# von Willebrand factor A domain-containing protein 5A (VWA5A), Macaca mulatta

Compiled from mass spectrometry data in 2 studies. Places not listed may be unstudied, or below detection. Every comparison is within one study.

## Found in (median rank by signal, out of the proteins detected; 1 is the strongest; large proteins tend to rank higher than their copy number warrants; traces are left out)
• ovary	rank 180 of 4400 (1 study)
• pituitary gland	rank 470 of 7200 (1 study)
• aortic arch	rank 770 of 4800 (1 study)
• cecum	rank 1100 of 6500 (1 study)
• hippocampus	rank 1000 of 5800 (1 study)
• stomach	rank 1100 of 6600 (1 study)
• hypothalamus	rank 1100 of 6100 (1 study)
• adrenal gland	rank 1300 of 7100 (1 study)
• pancreas	rank 1100 of 5300 (1 study)
• carotid artery	rank 1000 of 4500 (1 study)
• lung	rank 1200 of 6200 (1 study)
• seminal plasma	rank 810 of 1600 (1 study)
• skin of back	rank 1700 of 5300 (1 study)
• thyroid gland	rank 1800 of 5000 (1 study)
• kidney	rank 2000 of 5900 (1 study)
• femoral artery	rank 1600 of 3500 (1 study)
• facial skin	rank 1600 of 3400 (1 study)
• duodenum	rank 2100 of 5900 (1 study)
• uterus	rank 2000 of 4800 (1 study)
• spleen	rank 2400 of 6400 (1 study)
• fallopian tube	rank 2700 of 6400 (1 study)
• thymus	rank 3000 of 6800 (1 study)
• ileocecum	rank 2700 of 5300 (1 study)
• supramarginal gyrus	rank 3400 of 6200 (1 study)
• superior temporal gyrus	rank 4100 of 6000 (1 study)